## ADI1, Acireductone dioxygenase in Equus caballus

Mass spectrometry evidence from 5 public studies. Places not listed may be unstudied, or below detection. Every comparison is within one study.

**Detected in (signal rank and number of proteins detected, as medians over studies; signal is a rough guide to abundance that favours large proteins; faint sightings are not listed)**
• left atrium: #840 of 3100 (3 studies, 720 to 1900)
• left ventricle: #1100 of 3600 (2 studies, 440 to 1700)
• right atrium: #1400 of 3900 (2 studies, 720 to 2200)
• endometrium: #1300 of 2000 (1 study)
• superficial digital flexor tendon: #1900 of 4600 (1 study)
• common digital extensor tendon: #1800 of 3800 (1 study)
• right ventricle: #2200 of 4600 (1 study)
• deep digital flexor tendon: #2100 of 3900 (1 study)